# PSBQ1, Oxygen-evolving enhancer protein 3-1, chloroplastic in Arabidopsis thaliana

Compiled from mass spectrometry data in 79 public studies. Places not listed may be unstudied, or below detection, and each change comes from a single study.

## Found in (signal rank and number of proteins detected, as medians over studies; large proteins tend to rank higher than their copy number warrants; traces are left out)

seedling; #36 of 3800 (19 studies, middle half 20 to 130)
leaf; #30 of 2100 (17 studies, middle half 15 to 37)
whole plant; #59 of 4600 (5 studies, 30 to 180)
shoot; #56 of 4100 (6 studies, 27 to 370)
leaf epidermis (Arabidopsis thaliana with Fusarium graminearum); #61 of 3600 (1 study)
leaf trichomes; #33 of 940 (1 study)
seedling (Arabidopsis thaliana with Actinacidiphila cocklensis); #53 of 2400 (1 study)
rosette; #69 of 3100 (4 studies, 41 to 110)
seedling (Arabidopsis thaliana with Actinacidiphila bryophytorum); #63 of 2400 (1 study)
leaf epidermis; #85 of 3700 (1 study)
dry seed; #870 of 2800 (1 study)
seed; #1200 of 4400 (2 studies, 430 to 2100)
root; #1800 of 6600 (3 studies, 220 to 3000)
cell suspension culture; #1600 of 4800 (1 study)
embryo; #1100 of 1900 (1 study)
cultured cells; #1900 of 2800 (1 study)

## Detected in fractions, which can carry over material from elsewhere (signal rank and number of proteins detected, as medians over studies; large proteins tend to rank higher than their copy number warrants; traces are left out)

shoot, thylakoids; #9 of 2600 (1 study)
leaf, soluble fraction; #10 of 2000 (2 studies, 9 to 10)
leaf, thylakoid membranes; #15 of 1100 (3 studies, 14 to 38)
leaf, ammonium sulfate fraction; #46 of 1300 (1 study)
leaf, membranes; #64 of 2000 (2 studies, 23 to 100)
leaf, endogenous peptides; #19 of 180 (1 study)
chloroplasts; #71 of 2000 (2 studies, 65 to 77)
seedling, heat-stable proteome; #55 of 650 (1 study)
rosette, apoplast; #73 of 820 (1 study)
leaf, thylakoid BN-PAGE band 2; #72 of 440 (1 study)
leaf, thylakoid BN-PAGE band 1; #79 of 460 (1 study)
leaf, thylakoid BN-PAGE band 3; #75 of 380 (1 study)
hypocotyl, membranes; #170 of 910 (1 study)
leaf, cell wall; #340 of 2300 (1 study)
leaf apoplast, apoplastic fluid (Arabidopsis thaliana with Albugo laibachii); #330 of 2000 (1 study)
hypocotyl, cytosol; #320 of 1700 (1 study)
leaf apoplast, apoplastic fluid (Arabidopsis thaliana with Albugo candida); #440 of 2000 (1 study)
leaf apoplast, apoplastic fluid; #430 of 1800 (1 study)
seed, monosomes; #820 of 6300 (1 study)

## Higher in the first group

dry seeds of Arabidopsis thaliana; YFP-AFP2 overexpression vs dwa1 dwa2 double mutant, both in dwa1 dwa2 background: 2.5x (n=3)
seeds of Arabidopsis thaliana Col-0; 72 h vs 48 h after imbibition: 24x (n=3)
whole seedlings of Arabidopsis thaliana Col-0 grown 3 days in the dark; 12 h white light vs 0 h (etiolated): 1.5x (n=3)
whole seedlings of Arabidopsis thaliana Col-0 grown 3 days in the dark; 24 h white light vs 0 h (etiolated): 3.6x (n=3)
whole seedlings of Arabidopsis thaliana Col-0 grown 3 days in the dark; 48 h white light vs 0 h (etiolated): 6.5x (n=3)
whole seedlings of Arabidopsis thaliana Col-0 grown 3 days in the dark; 72 h white light vs 0 h (etiolated): 9.5x (n=3)
whole seedlings of Arabidopsis thaliana Col-0 grown 3 days in the dark; 96 h white light vs 0 h (etiolated): 11x (n=3)
Arabidopsis thaliana cell suspension cultures; light-grown vs dark-grown: 8.7x (n=4)

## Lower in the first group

rosette leaves of Arabidopsis thaliana Col-0 plants; combined high light and chilling stress (72 h) vs control conditions, in Col-0: 1.9x (n=3)
leaves of mature rosette of Arabidopsis thaliana; ciaf1-1 mutant vs wild type Col-0: 1.4x (n=2)
rosette leaves of hydroponically grown Arabidopsis thaliana Col-0 plants; iron deficiency vs control: 1.8x (n=4)
rosette leaves of hydroponically grown Arabidopsis thaliana Col-0 plants; simultaneous copper and iron deficiency vs control: 1.7x (n=4)
leaves of Arabidopsis thaliana; amiNAA10 knockdown vs wild type: 1.5x (n=3)
leaves of 28-day-old Arabidopsis thaliana plants; pNHP2 line vs wild type: 1.5x (n=3)
seeds of Arabidopsis thaliana accession Cvi-0; imbibed (48 h) vs after-ripened seeds, monosomal fraction: 11x (n=3)
seeds of Arabidopsis thaliana accession Cvi-0 vs seeds of Arabidopsis thaliana accession Col-0; Cvi-0 vs Col-0, imbibed seeds, monosomal fraction: 6.5x (n=3)
seedlings of Arabidopsis thaliana Col-0; clpc1 mutant vs wild type: 1.5x (n=3)
seedlings of Arabidopsis thaliana Col-0; gun1-101 clpc1 double mutant (20 days) vs wild type (11 days): 3.2x (n=3)
3-day-old Arabidopsis thaliana seedlings; bpg2-2 mutant vs wild type: 2.5x (n=3)
3-day-old Arabidopsis thaliana seedlings; bpg2 mutant with heterozygous uS10c deletion vs wild type: 7.9x (n=3)
seedlings of Arabidopsis thaliana Col-0; 150 mM NaCl for 2 days vs untreated, in Col-0: 2.2x (n=3)
rof1 rof2 double mutant Arabidopsis thaliana seedlings vs wild-type Arabidopsis thaliana seedlings; rof1 rof2 double mutant vs wild type, both at 22 °C: 2x (n=3)
6-day-old Arabidopsis thaliana Col-0 seedlings; lincomycin vs untreated, in Col-0: 320x (n=3)
6-day-old Arabidopsis thaliana gun1-102 mutant seedlings; lincomycin vs untreated, in gun1-102 mutant: 270x (n=3)
whole Arabidopsis thaliana plants; var1-1 mutant vs wild type, under cold stress at 12 °C: 28x (n=3)
shoots of 14-day-old Arabidopsis thaliana seedlings grown on MS Gelzan plates; proUBQ10::sfGFP-MfnG (OMY-producing) vs wild type: 2.3x (n=3)
Arabidopsis thaliana Col-0 plants; nitrogen starvation vs control with nitrogen: 1.7x (n=4)
Arabidopsis thaliana plants; carbon starvation vs control with carbon, in atg5 knockout: 2.1x (n=4)
Arabidopsis thaliana plants; nitrogen starvation vs control with nitrogen, in atg5 knockout: 2.7x (n=4)
Arabidopsis thaliana plants; carbon starvation vs control with carbon, in atg7 knockout: 1.6x (n=4); this study has 3 more such comparisons

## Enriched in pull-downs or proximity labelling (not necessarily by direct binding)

pull-downs from leaves of four-week-old Arabidopsis thaliana plants 24 h after inoculation with Pseudomonas syringae pv. maculicola ES4326; K48-linked tetraubiquitin pull-down vs monoubiquitin: 3.1x (n=3)
pull-downs from leaves of four-week-old Arabidopsis thaliana plants 24 h after spraying with 0.5 mM salicylic acid; K48-linked tetraubiquitin pull-down vs monoubiquitin: 2.9x (n=3)
anti-HA immunoprecipitates from Arabidopsis thaliana seedlings; 3HA-FBW2 pull-down in ago1-27 mutant vs Col-0 control: quantified only in FBW2 in ago1-27 (n=4)

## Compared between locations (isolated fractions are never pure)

Arabidopsis thaliana; purified trichomes vs trichome-depleted leaf: 4.7x lower (n=4)